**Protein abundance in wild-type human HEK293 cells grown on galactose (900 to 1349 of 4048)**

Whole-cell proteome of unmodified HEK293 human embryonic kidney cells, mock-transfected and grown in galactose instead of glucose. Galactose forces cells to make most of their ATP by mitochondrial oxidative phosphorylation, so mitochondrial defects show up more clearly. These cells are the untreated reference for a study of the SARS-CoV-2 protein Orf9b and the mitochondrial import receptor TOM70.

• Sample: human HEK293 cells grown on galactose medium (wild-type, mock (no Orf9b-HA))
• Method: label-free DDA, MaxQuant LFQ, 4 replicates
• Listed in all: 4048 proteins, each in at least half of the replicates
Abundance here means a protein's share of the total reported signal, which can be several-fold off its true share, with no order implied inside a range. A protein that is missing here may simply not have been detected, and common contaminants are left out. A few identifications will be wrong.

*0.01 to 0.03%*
Symbol	Protein
AARS1	Alanine--tRNA ligase, cytoplasmic
AARS2	Alanine--tRNA ligase, mitochondrial
AATF	Protein AATF
ABCD3	ATP-binding cassette sub-family D member 3
ABHD10	Palmitoyl-protein thioesterase ABHD10, mitochondrial
ACADM	Medium-chain specific acyl-CoA dehydrogenase, mitochondrial
ACOT7	Cytosolic acyl coenzyme A thioester hydrolase
ACOT9	Acyl-coenzyme A thioesterase 9, mitochondrial
ACOX1	Peroxisomal acyl-coenzyme A oxidase 1
ACSL3	Fatty acid CoA ligase Acsl3
ACTR1A	Alpha-centractin
ACTR2	Actin-related protein 2
ADNP	Activity-dependent neuroprotector homeobox protein
AGPS	Alkyldihydroxyacetonephosphate synthase, peroxisomal
AHSA1	Activator of 90 kDa heat shock protein ATPase homolog 1
AIMP1	Aminoacyl tRNA synthase complex-interacting multifunctional protein 1
AK3	GTP:AMP phosphotransferase AK3, mitochondrial
AK4	Adenylate kinase 4, mitochondrial
AKR1B1	Aldo-keto reductase family 1 member B1
ALDH3A2	Aldehyde dehydrogenase family 3 member A2
ALDH9A1	4-trimethylaminobutyraldehyde dehydrogenase
ANP32E	Acidic leucine-rich nuclear phosphoprotein 32 family member E
AP2B1	AP-2 complex subunit beta
APOO	MICOS complex subunit MIC26
ARF5	ADP-ribosylation factor 5
ARGLU1	Arginine and glutamate-rich protein 1
ARL8B	ADP-ribosylation factor-like protein 8B
ARPC1A	Actin-related protein 2/3 complex subunit 1A
ARPC2	Actin-related protein 2/3 complex subunit 2
ASNS	Asparagine synthetase [glutamine-hydrolyzing]
ATIC	Bifunctional purine biosynthesis protein ATIC
ATP6V1A	V-type proton ATPase catalytic subunit A
ATP6V1B2	V-type proton ATPase subunit B, brain isoform
BOLA2	BolA-like protein 2
BOP1	Ribosome biogenesis protein BOP1
BTF3	Transcription factor BTF3
BUB3	Mitotic checkpoint protein BUB3
BYSL	Bystin
C19orf53	Leydig cell tumor 10 kDa protein homolog
CAND1	Cullin-associated NEDD8-dissociated protein 1
CAPRIN1	Caprin-1
CAPZA2	F-actin-capping protein subunit alpha-2
CAPZB	F-actin-capping protein subunit beta
CBS	Cystathionine beta-synthase
CBX1	Chromobox protein homolog 1
CCDC124	Coiled-coil domain-containing protein 124
CD59	CD59 glycoprotein
CD99	CD99 antigen
CDK7	Cyclin-dependent kinase 7
CELF1	CUGBP Elav-like family member 1
CERS2	Ceramide synthase 2
CERS6	Ceramide synthase 6
CETN2	Centrin-2
CHAMP1	Chromosome alignment-maintaining phosphoprotein 1
CHCHD4	Mitochondrial intermembrane space import and assembly protein 40
CHERP	Calcium homeostasis endoplasmic reticulum protein
CHLSN	Protein cholesin
CHP1	Calcineurin B homologous protein 1
CLPX	ATP-dependent clpX-like chaperone, mitochondrial
CLTA	Clathrin light chain A
CLTB	Clathrin light chain B
COL6A1	Collagen alpha-1(VI) chain
COLGALT1	Procollagen galactosyltransferase 1
COPB1	Coatomer subunit beta
COPE	Coatomer subunit epsilon
COPZ1	Coatomer subunit zeta-1
COQ8A	Atypical kinase COQ8A, mitochondrial
CPOX	Oxygen-dependent coproporphyrinogen-III oxidase, mitochondrial
CPVL	Probable serine carboxypeptidase CPVL
CREG1	Protein CREG1
CRYZ	Quinone oxidoreductase
CSDE1	Cold shock domain-containing protein E1
CSNK2A1/CSNK2A3	Casein kinase II subunit alpha
CSTF2	Cleavage stimulation factor subunit 2
CTPS1	CTP synthase 1
CWC15	Spliceosome-associated protein CWC15 homolog
CYB5A	Cytochrome b5
CYC1	Cytochrome c1, heme protein, mitochondrial
DAP3	Small ribosomal subunit protein mS29
DBN1	Drebrin
DDRGK1	DDRGK domain-containing protein 1
DDX1	ATP-dependent RNA helicase DDX1
DDX23	Probable ATP-dependent RNA helicase DDX23
DDX24	ATP-dependent RNA helicase DDX24
DDX47	Probable ATP-dependent RNA helicase DDX47
DDX54	ATP-dependent RNA helicase DDX54
DDX6	Probable ATP-dependent RNA helicase DDX6
DHCR24	Delta(24)-sterol reductase
DHCR7	7-dehydrocholesterol reductase
DHRS4	Dehydrogenase/reductase SDR family member 4
DHX30	ATP-dependent RNA helicase DHX30
DMAC1	Distal membrane-arm assembly complex protein 1
DNAJA2	DnaJ homolog subfamily A member 2
DPM1	Dolichol-phosphate mannosyltransferase subunit 1
DPY30	Protein dpy-30 homolog
DSTN	Destrin
DYNC1H1	Cytoplasmic dynein 1 heavy chain 1
ECI2	Enoyl-CoA delta isomerase 2
EEF1E1	Eukaryotic translation elongation factor 1 epsilon-1
EIF1	Eukaryotic translation initiation factor 1
EIF1AX/EIF1AY	Eukaryotic translation initiation factor 1A, X-chromosomal
EIF2S2	Eukaryotic translation initiation factor 2 subunit 2
EIF3A	Eukaryotic translation initiation factor 3 subunit A
EIF3B	Eukaryotic translation initiation factor 3 subunit B
EIF3C/EIF3CL	Eukaryotic translation initiation factor 3 subunit C
EIF3F	Eukaryotic translation initiation factor 3 subunit F
EIF3J	Eukaryotic translation initiation factor 3 subunit J
EIF3K	Eukaryotic translation initiation factor 3 subunit K
EIF3L	Eukaryotic translation initiation factor 3 subunit L
EIF3M	Eukaryotic translation initiation factor 3 subunit M
EIF4B	Eukaryotic translation initiation factor 4B
EMC1	ER membrane protein complex subunit 1
EMG1	Ribosomal RNA small subunit methyltransferase NEP1
EPB41L2	Band 4.1-like protein 2
ERO1A	ERO1-like protein alpha
EXOSC10	Exosome complex component 10
EXOSC2	Exosome complex component RRP4
EXOSC3	Exosome complex component RRP40
EXOSC4	Exosome complex component RRP41
EXOSC6	Exosome complex component MTR3
EXOSC8	Exosome complex component RRP43
FABP5	Fatty acid-binding protein 5
FAF2	FAS-associated factor 2
FARSB	Phenylalanine--tRNA ligase beta subunit
FASTKD5	FAST kinase domain-containing protein 5, mitochondrial
FBLL1	RNA 2'-O-methyltransferase FBLL1
FDFT1	Squalene synthase
FDPS	Farnesyl pyrophosphate synthase
FDX1	Adrenodoxin, mitochondrial
FECH	Ferrochelatase, mitochondrial
FKBP10	Peptidyl-prolyl cis-trans isomerase FKBP10
FKBP11	Peptidyl-prolyl cis-trans isomerase FKBP11
FKBP3	Peptidyl-prolyl cis-trans isomerase FKBP3
FKBP8	Peptidyl-prolyl cis-trans isomerase FKBP8
FLNB	Filamin-B
FLOT2	Flotillin-2
FSCN1	Fascin
GARS1	Glycine--tRNA ligase
GBA1	Lysosomal acid glucosylceramidase
GHITM	Growth hormone-inducible transmembrane protein
GLRX3	Glutaredoxin-3
GLS	Glutaminase kidney isoform, mitochondrial
GLYR1	Cytokine-like nuclear factor N-PAC
GMPS	GMP synthase [glutamine-hydrolyzing]
GNAI2	Guanine nucleotide-binding protein G(i) subunit alpha-2
GNB2	Guanine nucleotide-binding protein G(I)/G(S)/G(T) subunit beta-2
GNL3L	Guanine nucleotide-binding protein-like 3-like protein
GPAT3	Glycerol-3-phosphate acyltransferase 3
GPD2	Glycerol-3-phosphate dehydrogenase, mitochondrial
GRN	Progranulin
GSPT2	Eukaryotic peptide chain release factor GTP-binding subunit ERF3B
GSR	Glutathione reductase, mitochondrial
GSTK1	Glutathione S-transferase kappa 1
GSTO1	Glutathione S-transferase omega-1
H1-0	Histone H1.0
HAGH	Hydroxyacylglutathione hydrolase, mitochondrial
HCFC1	Host cell factor 1
HDAC2	Histone deacetylase 2
HDGF	Hepatoma-derived growth factor
HDHD5	Haloacid dehalogenase-like hydrolase domain-containing 5
HEXB	Beta-hexosaminidase subunit beta
HIBCH	3-hydroxyisobutyryl-CoA hydrolase, mitochondrial
HK1	Hexokinase-1
HLA-C	HLA class I histocompatibility antigen, C alpha chain
HMGB3	High mobility group protein B3
HSPH1	Heat shock protein 105 kDa
HYPK	Huntingtin-interacting protein K
IARS1	Isoleucine--tRNA ligase, cytoplasmic
IARS2	Isoleucine--tRNA ligase, mitochondrial
IDH2	Isocitrate dehydrogenase [NADP], mitochondrial
IGF2BP3	Insulin-like growth factor 2 mRNA-binding protein 3
IKBIP	Inhibitor of nuclear factor kappa-B kinase-interacting protein
ILVBL	2-hydroxyacyl-CoA lyase 2
ISYNA1	Inositol-3-phosphate synthase 1
ITGB6	Integrin beta-6
KGD4	Alpha-ketoglutarate dehydrogenase component 4
KHDRBS3	KH domain-containing, RNA-binding, signal transduction-associated protein 3
KIF23	Kinesin-like protein KIF23
KIF5B	Kinesin-1 heavy chain
KPNA3	Importin subunit alpha-4
KPNA6	Importin subunit alpha-7
KRR1	KRR1 small subunit processome component homolog
LAMTOR3	Ragulator complex protein LAMTOR3
LAMTOR5	Ragulator complex protein LAMTOR5
LAP3	Cytosol aminopeptidase
LARS1	Leucine--tRNA ligase, cytoplasmic
LAS1L	Ribosomal biogenesis protein LAS1L
LIMA1	LIM domain and actin-binding protein 1
LIN7C	Protein lin-7 homolog C
LSM2	U6 snRNA-associated Sm-like protein LSm2
LSM5	U6 snRNA-associated Sm-like protein LSm5
LSS	Lanosterol synthase
LTA4H	Leukotriene A-4 hydrolase
LUC7L3	Luc7-like protein 3
MAPRE1	Microtubule-associated protein RP/EB family member 1
MAPRE2	Microtubule-associated protein RP/EB family member 2
MARS1	Methionine--tRNA ligase, cytoplasmic
MAT2A	S-adenosylmethionine synthase isoform type-2
MAZ	Myc-associated zinc finger protein
MCM3	DNA replication licensing factor MCM3
MCM7	DNA replication licensing factor MCM7
MESD	LRP chaperone MESD
MFAP1	Microfibrillar-associated protein 1
MIX23	Protein MIX23
MMAB	Corrinoid adenosyltransferase MMAB
MPHOSPH10	U3 small nucleolar ribonucleoprotein protein MPP10
MPST	3-mercaptopyruvate sulfurtransferase
MRM3	rRNA methyltransferase 3, mitochondrial
MRPL11	Large ribosomal subunit protein uL11m
MRPL18	Large ribosomal subunit protein uL18m
MRPL19	Large ribosomal subunit protein bL19m
MRPL2	Large ribosomal subunit protein uL2m
MRPL20	Large ribosomal subunit protein bL20m
MRPL23	Large ribosomal subunit protein uL23m
MRPL3	Large ribosomal subunit protein uL3m
MRPL37	Large ribosomal subunit protein mL37
MRPL38	Large ribosomal subunit protein mL38
MRPL39	Large ribosomal subunit protein mL39
MRPL43	Large ribosomal subunit protein mL43
MRPL44	Large ribosomal subunit protein mL44
MRPL45	Large ribosomal subunit protein mL45
MRPL47	Large ribosomal subunit protein uL29m
MRPL48	Large ribosomal subunit protein mL48
MRPL49	Large ribosomal subunit protein mL49
MRPL53	Large ribosomal subunit protein mL53
MRPL54	Large ribosomal subunit protein mL54
MRPS12	Small ribosomal subunit protein uS12m
MRPS14	Small ribosomal subunit protein uS14m
MRPS16	Small ribosomal subunit protein bS16m
MRPS2	Small ribosomal subunit protein uS2m
MRPS23	Small ribosomal subunit protein mS23
MRPS25	Small ribosomal subunit protein mS25
MRPS27	Small ribosomal subunit protein mS27
MRPS28	Small ribosomal subunit protein bS1m
MRPS31	Small ribosomal subunit protein mS31
MRPS34	Small ribosomal subunit protein mS34
MRPS35	Small ribosomal subunit protein mS35
MRPS7	Small ribosomal subunit protein uS7m
MRPS9	Small ribosomal subunit protein uS9m
MT-ATP6	ATP synthase F(0) complex subunit a
MTA2	Metastasis-associated protein MTA2
MTAP	S-methyl-5'-thioadenosine phosphorylase
MTCH2	Mitochondrial carrier homolog 2
MTPAP	Poly(A) RNA polymerase, mitochondrial
MTREX	Exosome RNA helicase MTR4
MYEF2	Myelin expression factor 2
MYL12A/MYL12B	Myosin regulatory light chain 12A
MYO5A	Unconventional myosin-Va
NAXE	NAD(P)H-hydrate epimerase
NCOA5	Nuclear receptor coactivator 5
NDRG1	Protein NDRG1
NDUFA12	NADH dehydrogenase [ubiquinone] 1 alpha subcomplex subunit 12
NDUFA2	NADH dehydrogenase [ubiquinone] 1 alpha subcomplex subunit 2
NDUFA6	NADH dehydrogenase [ubiquinone] 1 alpha subcomplex subunit 6
NDUFA7	NADH dehydrogenase [ubiquinone] 1 alpha subcomplex subunit 7
NDUFAF2	NADH dehydrogenase [ubiquinone] 1 alpha subcomplex assembly factor 2
NDUFB1	NADH dehydrogenase [ubiquinone] 1 beta subcomplex subunit 1
NDUFB5	NADH dehydrogenase [ubiquinone] 1 beta subcomplex subunit 5, mitochondrial
NDUFB7	NADH dehydrogenase [ubiquinone] 1 beta subcomplex subunit 7
NDUFC2/NDUFC2-KCTD14	NADH dehydrogenase [ubiquinone] 1 subunit C2
NDUFS7	NADH dehydrogenase [ubiquinone] iron-sulfur protein 7, mitochondrial
NENF	Neudesin
NHP2	H/ACA ribonucleoprotein complex subunit 2
NIPSNAP1	Protein NipSnap homolog 1
NIPSNAP2	Protein NipSnap homolog 2
NIPSNAP3A	Protein NipSnap homolog 3A
NKRF	NF-kappa-B-repressing factor
NLE1	Notchless protein homolog 1
NOL11	Nucleolar protein 11
NOL9	Polynucleotide 5'-hydroxyl-kinase NOL9
NOMO2/NOMO3	BOS complex subunit NOMO2
NOP14	Nucleolar protein 14
NOP16	Nucleolar protein 16
NOTCH2	Neurogenic locus notch homolog protein 2
NPC2	NPC intracellular cholesterol transporter 2
NSUN2	RNA cytosine C(5)-methyltransferase NSUN2
NUCB1	Nucleobindin-1
NUCB2	Nucleobindin-2
NUP133	Nuclear pore complex protein Nup133
NUP155	Nuclear pore complex protein Nup155
NUP210	Nuclear pore membrane glycoprotein 210
NUP50	Nuclear pore complex protein Nup50
NUP54	Nucleoporin p54
NUP62	Nuclear pore glycoprotein p62
NUTF2	Nuclear transport factor 2
OGDH	2-oxoglutarate dehydrogenase complex component E1
OXA1L	Mitochondrial inner membrane protein OXA1L
P4HA1	Prolyl 4-hydroxylase subunit alpha-1
PCK2	Phosphoenolpyruvate carboxykinase [GTP], mitochondrial
PDCD11	Protein RRP5 homolog
PDK3	[Pyruvate dehydrogenase (acetyl-transferring)] kinase isozyme 3, mitochondrial
PELP1	Proline-, glutamic acid- and leucine-rich protein 1
PFDN6	Prefoldin subunit 6
PFKM	ATP-dependent 6-phosphofructokinase, muscle type
PFKP	ATP-dependent 6-phosphofructokinase, platelet type
PGRMC2	Membrane-associated progesterone receptor component 2
PHIP	PH-interacting protein
PIN1	Peptidyl-prolyl cis-trans isomerase NIMA-interacting 1
PITRM1	Presequence protease, mitochondrial
PLOD1	Procollagen-lysine,2-oxoglutarate 5-dioxygenase 1
PLS3	Plastin-3
PNPT1	Polyribonucleotide nucleotidyltransferase 1, mitochondrial
POLA1	DNA polymerase alpha catalytic subunit
POLR1C	DNA-directed RNA polymerases I and III subunit RPAC1
POLR1G	DNA-directed RNA polymerase I subunit RPA34
POLR2C	DNA-directed RNA polymerase II subunit RPB3
POLR2E	DNA-directed RNA polymerases I, II, and III subunit RPABC1
POR	NADPH--cytochrome P450 reductase
PPA2	Inorganic pyrophosphatase 2, mitochondrial
PPP1CB	Serine/threonine-protein phosphatase PP1-beta catalytic subunit
PPP2R2A	Serine/threonine-protein phosphatase 2A 55 kDa regulatory subunit B alpha isoform
PPT1	Palmitoyl-protein thioesterase 1
PRDX5	Peroxiredoxin-5, mitochondrial
PREP	Prolyl endopeptidase
PRP4K	Serine/threonine-protein kinase PRP4 homolog
PRPF3	U4/U6 small nuclear ribonucleoprotein Prp3
PRPF4	U4/U6 small nuclear ribonucleoprotein Prp4
PRPF40A	Pre-mRNA-processing factor 40 homolog A
PSMA3	Proteasome subunit alpha type-3
PSMB1	Proteasome subunit beta type-1
PSMB3	Proteasome subunit beta type-3
PSMB4	Proteasome subunit beta type-4
PSMB7	Proteasome subunit beta type-7
PSMC1	26S proteasome regulatory subunit 4
PSMC3	26S proteasome regulatory subunit 6A
PSMC4	26S proteasome regulatory subunit 6B
PSMD13	26S proteasome non-ATPase regulatory subunit 13
PSMD2	26S proteasome non-ATPase regulatory subunit 2
PSMD4	26S proteasome non-ATPase regulatory subunit 4
PSMD7	26S proteasome non-ATPase regulatory subunit 7
PSME3	Proteasome activator complex subunit 3
PTCD3	Small ribosomal subunit protein mS39
PTPN1	Tyrosine-protein phosphatase non-receptor type 1
PTPRG	Receptor-type tyrosine-protein phosphatase gamma
PTTG1IP	Pituitary tumor-transforming gene 1 protein-interacting protein
PUM3	Pumilio homolog 3
PWP2	Periodic tryptophan protein 2 homolog
PYGL	Glycogen phosphorylase, liver form
RAB14	Ras-related protein Rab-14
RAB21	Ras-related protein Rab-21
RAB8A	Ras-related protein Rab-8A
RAD23B	UV excision repair protein RAD23 homolog B
RAD50	DNA repair protein RAD50
RALA	Ras-related protein Ral-A
RARS1	Arginine--tRNA ligase, cytoplasmic
RBM10	RNA-binding protein 10
RBM12B	RNA-binding protein 12B
RBM17	Splicing factor 45
RBM22	Pre-mRNA-splicing factor RBM22
RBM34	RNA-binding protein 34
RBM4	RNA-binding protein 4
RECQL5	ATP-dependent DNA helicase Q5
RER1	Protein RER1
RIF1	Telomere-associated protein RIF1
RPA2	Replication protein A 32 kDa subunit
RSL24D1	Probable ribosome biogenesis protein RLP24
RTCB	RNA-splicing ligase RtcB homolog
RTN1	Reticulon-1
SACM1L	Phosphatidylinositol-3-phosphatase SAC1
SAE1	SUMO-activating enzyme subunit 1
SAFB2	Scaffold attachment factor B2
SARS1	Serine--tRNA ligase, cytoplasmic
SCAMP1	Secretory carrier-associated membrane protein 1
SCAMP2	Secretory carrier-associated membrane protein 2
SCAMP3	Secretory carrier-associated membrane protein 3
SCARB2	Lysosome membrane protein 2
SCFD1	Sec1 family domain-containing protein 1
SCO2	Protein SCO2 homolog, mitochondrial
SEC13	Protein SEC13 homolog
SEC63	Translocation protein SEC63 homolog
SF3A2	Splicing factor 3A subunit 2
SF3B4	Splicing factor 3B subunit 4
SF3B6	Splicing factor 3B subunit 6
SLC25A10	Mitochondrial dicarboxylate carrier
SLC25A24	Mitochondrial adenyl nucleotide antiporter SLC25A24
SLC25A4	ADP/ATP translocase 1
SLC29A1	Equilibrative nucleoside transporter 1
SLC35A4	SLC35A4 upstream open reading frame protein
SLTM	SAFB-like transcription modulator
SMARCA4	SWI/SNF-related matrix-associated actin-dependent regulator of chromatin subfamily A member 4
SMARCC1	SWI/SNF complex subunit SMARCC1
SMARCC2	SWI/SNF complex subunit SMARCC2
SMC1A	Structural maintenance of chromosomes protein 1A
SNW1	SNW domain-containing protein 1
SPCS2	Signal peptidase complex subunit 2
SPCS3	Signal peptidase complex subunit 3
SPG7	Mitochondrial inner membrane m-AAA protease component paraplegin
SQSTM1	Sequestosome-1
SRP54	Signal recognition particle subunit SRP54
SRPRA	Signal recognition particle receptor subunit alpha
SRRT	Serrate RNA effector molecule homolog
SRSF5	Serine/arginine-rich splicing factor 5
STAG2	Cohesin subunit SA-2
STRAP	Serine-threonine kinase receptor-associated protein
STUB1	E3 ubiquitin-protein ligase CHIP
STX12	Syntaxin-12
SUCLA2	Succinate--CoA ligase [ADP-forming] subunit beta, mitochondrial
SUMF2	Inactive C-alpha-formylglycine-generating enzyme 2
SUN2	SUN domain-containing protein 2
SUPT5H	Transcription elongation factor SPT5
SURF4	Surfeit locus protein 4
SURF6	Surfeit locus protein 6
TBRG4	FAST kinase domain-containing protein 4
TCAF1	TRPM8 channel-associated factor 1
TEX10	Testis-expressed protein 10
TFRC	Transferrin receptor protein 1
THOC7	THO complex subunit 7
TIAL1	Nucleolysin TIAR
TIMM10	Mitochondrial import inner membrane translocase subunit Tim10
TIMM23/TIMM23B	Mitochondrial import inner membrane translocase subunit Tim23
TM9SF2	Transmembrane 9 superfamily member 2
TMCO1	Calcium load-activated calcium channel
TMED4	Transmembrane emp24 domain-containing protein 4
TMEM109	Voltage-gated monoatomic cation channel TMEM109
TMEM97	Sigma intracellular receptor 2
TNPO1	Transportin-1
TOMM70	Mitochondrial import receptor subunit TOM70
TOR1AIP2	Torsin-1A-interacting protein 2
TPD52L2	Tumor protein D54
TPM3	Tropomyosin alpha-3 chain
TRIAP1	TP53-regulated inhibitor of apoptosis 1
TRMT10C	tRNA methyltransferase 10 homolog C
TSNAX	Translin-associated protein X
TST	Thiosulfate sulfurtransferase
TTC19	Tetratricopeptide repeat protein 19, mitochondrial
TXN2	Thioredoxin, mitochondrial
UBE2M	NEDD8-conjugating enzyme Ubc12
UBL5	Ubiquitin-like protein 5
UBQLN1	Ubiquilin-1
UBQLN4	Ubiquilin-4
UBTF	Nucleolar transcription factor 1
UFL1	E3 UFM1-protein ligase 1
UGGT1	UDP-glucose:glycoprotein glucosyltransferase 1
USP7	Ubiquitin carboxyl-terminal hydrolase 7
USP9X	Ubiquitin carboxyl-terminal hydrolase 9X
UTP14A	U3 small nucleolar RNA-associated protein 14 homolog A
UTP15	U3 small nucleolar RNA-associated protein 15 homolog
UTP20	Small subunit processome component 20 homolog
UTP4	U3 small nucleolar RNA-associated protein 4 homolog
VAT1	Synaptic vesicle membrane protein VAT-1 homolog
WARS1	Tryptophan--tRNA ligase, cytoplasmic
WDR3	WD repeat-containing protein 3
WDR36	WD repeat-containing protein 36
WDR5	WD repeat-containing protein 5
WDR77	Methylosome protein WDR77
XPO1	Exportin-1
XPO5	Exportin-5
YBX3	Y-box-binding protein 3
YWHAH	14-3-3 protein eta
ZFR	Zinc finger RNA-binding protein